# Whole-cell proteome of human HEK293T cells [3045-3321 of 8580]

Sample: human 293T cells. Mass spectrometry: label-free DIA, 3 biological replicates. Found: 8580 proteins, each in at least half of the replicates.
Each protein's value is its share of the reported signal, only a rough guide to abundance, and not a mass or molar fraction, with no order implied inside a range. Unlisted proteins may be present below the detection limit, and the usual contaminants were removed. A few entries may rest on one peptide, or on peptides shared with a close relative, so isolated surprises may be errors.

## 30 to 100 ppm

| Gene name | Name |
| --- | --- |
| AAR2 | Protein AAR2 homolog |
| ABCF3 | ATP-binding cassette sub-family F member 3 |
| ABL2 | Tyrosine-protein kinase ABL2 |
| ACOT13 | Acyl-coenzyme A thioesterase 13 |
| ACTR6 | Actin-related protein 6 |
| ADD3 | Gamma-adducin |
| AKAP12 | A-kinase anchor protein 12 |
| ALDH1B1 | Aldehyde dehydrogenase X, mitochondrial |
| ALG1 | Chitobiosyldiphosphodolichol beta-mannosyltransferase |
| ALG9 | Alpha-1,2-mannosyltransferase ALG9 |
| ANXA8L1 | Annexin A8-like protein 1 |
| APOO | MICOS complex subunit MIC26 |
| ARHGAP1 | Rho GTPase-activating protein 1 |
| ARK2N | Protein ARK2N |
| ARL8B | ADP-ribosylation factor-like protein 8B |
| ARMCX3 | Armadillo repeat-containing X-linked protein 3 |
| ASCC3 | Activating signal cointegrator 1 complex subunit 3 |
| ASPSCR1 | Tether containing UBX domain for GLUT4 |
| ATG4B | Cysteine protease ATG4B |
| ATG7 | Ubiquitin-like modifier-activating enzyme ATG7 |
| BABAM2 | BRISC and BRCA1-A complex member 2 |
| BLTP3B | Bridge-like lipid transfer protein family member 3B |
| BPHL | Serine hydrolase BPHL |
| BPTF | Nucleosome-remodeling factor subunit BPTF |
| BROX | BRO1 domain-containing protein BROX |
| C1D | Nuclear nucleic acid-binding protein C1D |
| C9orf40 | Uncharacterized protein C9orf40 |
| CA4 | Carbonate dehydratase IV |
| CAMK1 | Calcium/calmodulin-dependent protein kinase type 1 |
| CAMK2D | Calcium/calmodulin-dependent protein kinase type II subunit delta |
| CAPN1 | Calpain-1 catalytic subunit |
| CBLL1 | E3 ubiquitin-protein ligase Hakai |
| CCDC22 | Coiled-coil domain-containing protein 22 |
| CCDC25 | Coiled-coil domain-containing protein 25 |
| CCDC85C | Coiled-coil domain-containing protein 85C |
| CD2AP | CD2-associated protein |
| CENPV | Centromere protein V |
| CEP55 | Centrosomal protein of 55 kDa |
| CFAP45 | Cilia- and flagella-associated protein 45 |
| CHAMP1 | Chromosome alignment-maintaining phosphoprotein 1 |
| CHUK | Inhibitor of nuclear factor kappa-B kinase subunit alpha |
| CIBAR1 | CBY1-interacting BAR domain-containing protein 1 |
| CLCC1 | Chloride channel CLIC-like protein 1 |
| CMAS | N-acylneuraminate cytidylyltransferase |
| CMPK2 | UMP-CMP kinase 2, mitochondrial |
| COA7 | Cytochrome c oxidase assembly factor 7 |
| COMMD3 | COMM domain-containing protein 3 |
| COMMD4 | COMM domain-containing protein 4 |
| CREBBP | CREB-binding protein |
| CRTC1 | CREB-regulated transcription coactivator 1 |
| CSNK1D | Casein kinase I isoform delta |
| CWC22 | Pre-mRNA-splicing factor CWC22 homolog |
| CXorf38 | Uncharacterized protein CXorf38 |
| CYB5R1 | NADH-cytochrome b5 reductase 1 |
| DACH1 | Dachshund homolog 1 |
| DAPK3 | Death-associated protein kinase 3 |
| DBT | Lipoamide acyltransferase component of branched-chain alpha-keto acid dehydrogenase complex, mitochondrial |
| DERA | Deoxyribose-phosphate aldolase |
| DLG1 | Disks large homolog 1 |
| DMBT1 | Scavenger receptor cysteine-rich domain-containing protein DMBT1 |
| DNASE2 | Deoxyribonuclease-2-alpha |
| DYNC2H1 | Cytoplasmic dynein 2 heavy chain 1 |
| DYRK1A | Dual specificity tyrosine-phosphorylation-regulated kinase 1A |
| EARS2 | Nondiscriminating glutamyl-tRNA synthetase EARS2, mitochondrial |
| ELOVL5 | Very long chain fatty acid elongase 5 |
| EMC10 | ER membrane protein complex subunit 10 |
| EMP3 | Epithelial membrane protein 3 |
| EPB41L2 | Band 4.1-like protein 2 |
| EPM2A | Laforin, isoform 9 |
| ERCC2 | General transcription and DNA repair factor IIH helicase subunit XPD |
| ERCC6L | DNA excision repair protein ERCC-6-like |
| ERGIC1 | Endoplasmic reticulum-Golgi intermediate compartment protein 1 |
| ERI3 | ERI1 exoribonuclease 3 |
| ESPL1 | Separin |
| EXOC2 | Exocyst complex component 2 |
| EXOC7 | Exocyst complex component 7 |
| FADD | FAS-associated death domain protein |
| FBXO7 | F-box only protein 7 |
| FNBP4 | Formin-binding protein 4 |
| FSAF1 | 40S small subunit processome assembly factor 1 |
| FSCN1 | Fascin |
| FTH1 | Ferritin heavy chain |
| FYN | Tyrosine-protein kinase Fyn |
| GATB | Glutamyl-tRNA(Gln) amidotransferase subunit B, mitochondrial |
| GEMIN6 | Gem-associated protein 6 |
| GLYR1 | Cytokine-like nuclear factor N-PAC |
| GNPAT | Dihydroxyacetone phosphate acyltransferase |
| GOLGA5 | Golgin subfamily A member 5 |
| GOLPH3L | Golgi phosphoprotein 3-like |
| GOSR1 | Golgi SNAP receptor complex member 1 |
| GRK2 | Beta-adrenergic receptor kinase 1 |
| GTF2H2C | General transcription factor IIH subunit 2-like protein |
| HAUS7 | HAUS augmin-like complex subunit 7 |
| HDGFL3 | Hepatoma-derived growth factor-related protein 3 |
| HDHD2 | Haloacid dehalogenase-like hydrolase domain-containing protein 2 |
| HEBP2 | Heme-binding protein 2 |
| HMOX1 | Heme oxygenase 1 |
| HOXB6 | Homeobox protein Hox-B6 |
| IFI44 | Interferon-induced protein 44 |
| IFT122 | Intraflagellar transport protein 122 homolog |
| IMP3 | U3 small nucleolar ribonucleoprotein protein IMP3 |
| IRAG2 | Inositol 1,4,5-triphosphate receptor associated 2 |
| ISYNA1 | Inositol-3-phosphate synthase 1 |
| ITGA2 | Integrin alpha-2 |
| IVD | Isovaleryl-CoA dehydrogenase, mitochondrial |
| JAGN1 | Protein jagunal homolog 1 |
| JUP | Junction plakoglobin |
| KAT7 | Histone acetyltransferase KAT7 |
| KBTBD12 | Kelch repeat and BTB domain-containing protein 12 |
| KIF22 | Kinesin-like protein KIF22 |
| LEMD2 | LEM domain-containing protein 2 |
| LIMK2 | LIM domain kinase 2 |
| LLGL1 | Lethal(2) giant larvae protein homolog 1 |
| LRCH3 | DISP complex protein LRCH3 |
| LRWD1 | Leucine-rich repeat and WD repeat-containing protein 1 |
| LTN1 | E3 ubiquitin-protein ligase listerin |
| MAGI1 | Membrane-associated guanylate kinase, WW and PDZ domain-containing protein 1 |
| MAPK14 | Mitogen-activated protein kinase 14 |
| MCFD2 | Multiple coagulation factor deficiency protein 2 |
| MEA1 | Male-enhanced antigen 1 |
| MED25 | Mediator of RNA polymerase II transcription subunit 25 |
| METTL2B | tRNA N(3)-cytidine methyltransferase METTL2B |
| MICALL1 | MICAL-like protein 1 |
| MIER1 | Mesoderm induction early response protein 1 |
| MLF2 | Myeloid leukemia factor 2 |
| MPHOSPH6 | M-phase phosphoprotein 6 |
| MRPL28 | Large ribosomal subunit protein bL28m |
| MRPL34 | Large ribosomal subunit protein bL34m |
| MRPS12 | Small ribosomal subunit protein uS12m |
| MRPS30 | Large ribosomal subunit protein mL65 |
| MT-CO1 | Cytochrome c oxidase subunit 1 |
| MTCL2 | Microtubule cross-linking factor 2 |
| MTOR | Serine/threonine-protein kinase mTOR |
| MTR | Methionine synthase |
| NARS2 | Asparaginyl-tRNA synthetase |
| NDRG2 | Protein NDRG2 |
| NDUFA11 | NADH dehydrogenase [ubiquinone] 1 alpha subcomplex subunit 11 |
| NDUFB4 | NADH dehydrogenase [ubiquinone] 1 beta subcomplex subunit 4 |
| NDUFV2 | NADH dehydrogenase [ubiquinone] flavoprotein 2, mitochondrial |
| NEK9 | Serine/threonine-protein kinase Nek9 |
| NME4 | Nucleoside diphosphate kinase, mitochondrial |
| NME7 | Nucleoside diphosphate kinase homolog 7 |
| NOL7 | U3 small nucleolar RNA-associated protein NOL7 |
| NOM1 | Nucleolar MIF4G domain-containing protein 1 |
| NOP10 | H/ACA ribonucleoprotein complex subunit 3 |
| NRBP1 | Nuclear receptor-binding protein |
| NSMCE2 | E3 SUMO-protein ligase NSE2 |
| NT5C | 5'(3')-deoxyribonucleotidase, cytosolic type |
| NUCB1 | Nucleobindin-1 |
| OBSL1 | Obscurin-like protein 1 |
| ORC3 | Origin recognition complex subunit 3 |
| PATL1 | Protein PAT1 homolog 1 |
| PBK | Lymphokine-activated killer T-cell-originated protein kinase |
| PDCD2L | Programmed cell death protein 2-like |
| PDRG1 | p53 and DNA damage-regulated protein 1 |
| PDS5B | Sister chromatid cohesion protein PDS5 homolog B |
| PDXK | Pyridoxal kinase |
| PDZD8 | PDZ domain-containing protein 8 |
| PEX19 | Peroxisomal biogenesis factor 19 |
| PHC2 | Polyhomeotic-like protein 2 |
| PHF21A | PHD finger protein 21A |
| POFUT1 | GDP-fucose protein O-fucosyltransferase 1 |
| POGZ | Pogo transposable element with ZNF domain |
| POLE4 | DNA polymerase epsilon subunit 4 |
| POLR1E | DNA-directed RNA polymerase I subunit RPA49 |
| POLR2D | DNA-directed RNA polymerase II subunit RPB4 |
| POLR2M | DNA-directed RNA polymerase II subunit GRINL1A, isoforms 4/5 |
| POM121C | Nuclear envelope pore membrane protein POM 121C |
| PPFIA3 | Liprin-alpha-3 |
| PPP1R2 | Protein phosphatase inhibitor 2 |
| PPP4R2 | Serine/threonine-protein phosphatase 4 regulatory subunit 2 |
| PRC1 | Protein regulator of cytokinesis 1 |
| PREPL | Prolyl endopeptidase-like |
| PRKAA1 | 5'-AMP-activated protein kinase catalytic subunit alpha-1 |
| PRKRA | Interferon-inducible double-stranded RNA-dependent protein kinase activator A |
| PRP4K | Serine/threonine-protein kinase PRP4 homolog |
| PSAP | Prosaposin |
| PSTPIP2 | Proline-serine-threonine phosphatase-interacting protein 2 |
| PUDP | Pseudouridine-5'-phosphatase |
| QDPR | Dihydropteridine reductase |
| QRSL1 | Glutamyl-tRNA(Gln) amidotransferase subunit A, mitochondrial |
| RAB24 | Ras-related protein Rab-24 |
| RAB5A | Ras-related protein Rab-5A |
| RAB9A | Ras-related protein Rab-9A |
| RABL6 | Rab-like protein 6 |
| RAD21 | Double-strand-break repair protein rad21 homolog |
| RALA | Ras-related protein Ral-A |
| RBBP9 | Serine hydrolase RBBP9 |
| RBM15B | Putative RNA-binding protein 15B |
| RBM22 | Pre-mRNA-splicing factor RBM22 |
| RBM6 | RNA-binding protein 6 |
| RCL1 | RNA 3'-terminal phosphate cyclase-like protein |
| RDH14 | Retinol dehydrogenase 14 |
| RMC1 | Regulator of MON1-CCZ1 complex |
| RNF214 | RING finger protein 214 |
| RPRD2 | Regulation of nuclear pre-mRNA domain-containing protein 2 |
| RPS6KB1 | Ribosomal protein S6 kinase beta-1 |
| RPTOR | Regulatory-associated protein of mTOR |
| RTCA | RNA 3'-terminal phosphate cyclase |
| RTF1 | RNA polymerase-associated protein RTF1 homolog |
| RUSC2 | AP-4 complex accessory subunit RUSC2 |
| SATB1 | DNA-binding protein SATB1 |
| SCML2 | Sex comb on midleg-like protein 2 |
| SDF4 | 45 kDa calcium-binding protein |
| SEC24B | Protein transport protein Sec24B |
| SEC24D | Protein transport protein Sec24D |
| SELENOF | Selenoprotein F |
| SERPINB6 | Serpin B6 |
| SFSWAP | Splicing factor, suppressor of white-apricot homolog |
| SIX2 | Homeobox protein SIX2 |
| SLC27A4 | Long-chain fatty acid transport protein 4 |
| SLC4A1AP | Kanadaptin |
| SMAD5 | Mothers against decapentaplegic homolog 5 |
| SMAP2 | Stromal membrane-associated protein 2 |
| SMARCB1 | SWI/SNF-related matrix-associated actin-dependent regulator of chromatin subfamily B member 1 |
| SMARCD1 | SWI/SNF-related matrix-associated actin-dependent regulator of chromatin subfamily D member 1 |
| SMG6 | Telomerase-binding protein EST1A |
| SMIM12 | Small integral membrane protein 12 |
| SMN1 | Survival motor neuron protein |
| SNAP47 | Synaptosomal-associated protein 47 |
| SNTB2 | Beta-2-syntrophin |
| SNX9 | Sorting nexin-9 |
| SPRYD4 | SPRY domain-containing protein 4 |
| STAMBP | STAM-binding protein |
| STAU2 | Double-stranded RNA-binding protein Staufen homolog 2 |
| STK4 | Serine/threonine-protein kinase 4 |
| STRN | Striatin |
| STX18 | Syntaxin-18 |
| SUGP1 | SURP and G-patch domain-containing protein 1 |
| SUPT7L | STAGA complex 65 subunit gamma |
| SYMPK | Symplekin |
| SYNM | Synemin |
| TAB1 | TGF-beta-activated kinase 1 and MAP3K7-binding protein 1 |
| TASOR | Protein TASOR |
| TBC1D10B | TBC1 domain family member 10B |
| TBL2 | Transducin beta-like protein 2 |
| TES | Testin |
| TFCP2 | Alpha-globin transcription factor CP2 |
| TGOLN2 | Trans-Golgi network integral membrane protein 2 |
| THOC5 | THO complex subunit 5 |
| TIGAR | Fructose-2,6-bisphosphatase TIGAR |
| TMEM214 | Transmembrane protein 214 |
| TOM1 | Target of Myb1 membrane trafficking protein |
| TOR3A | Torsin-3A |
| TRAFD1 | TRAF-type zinc finger domain-containing protein 1 |
| TRMT1 | tRNA (guanine(26)-N(2))-dimethyltransferase |
| TRMT61A | tRNA (adenine(58)-N(1))-methyltransferase catalytic subunit TRMT61A |
| TTC9C | Tetratricopeptide repeat protein 9C |
| TWF1 | Twinfilin-1 |
| TXNDC9 | Thioredoxin domain-containing protein 9 |
| TXNRD2 | Thioredoxin reductase 2, mitochondrial |
| UBR7 | Putative E3 ubiquitin-protein ligase UBR7 |
| UNC119 | Protein unc-119 homolog A |
| UNC13C | Protein unc-13 homolog C |
| UNC13D | Protein unc-13 homolog D |
| UQCC6 | Ubiquinol-cytochrome c reductase complex assembly factor 6 |
| USP54 | Ubiquitin carboxyl-terminal hydrolase 54 |
| UTRN | Utrophin |
| VCAN | Versican core protein |
| VKORC1 | Vitamin K epoxide reductase complex subunit 1 |
| VPS45 | Vacuolar protein sorting-associated protein 45 |
| VPS52 | Vacuolar protein sorting-associated protein 52 homolog |
| VPS72 | Vacuolar protein sorting-associated protein 72 homolog |
| WAC | WW domain-containing adapter protein with coiled-coil |
| WASF2 | Actin-binding protein WASF2 |
| WASHC2A | WASH complex subunit 2A |
| WASHC3 | WASH complex subunit 3 |
| WASHC5 | WASH complex subunit 5 |
| WDR26 | WD repeat-containing protein 26 |
| WDR6 | tRNA (34-2'-O)-methyltransferase regulator WDR6 |
| WRAP53 | Telomerase Cajal body protein 1 |
| XAB2 | Pre-mRNA-splicing factor SYF1 |
| YIPF6 | Protein YIPF6 |
| YOD1 | Ubiquitin thioesterase OTU1 |
| ZC3H18 | Zinc finger CCCH domain-containing protein 18 |
| ZC3HAV1L | Zinc finger CCCH-type antiviral protein 1-like |
| ZNF622 | Cytoplasmic 60S subunit biogenesis factor ZNF622 |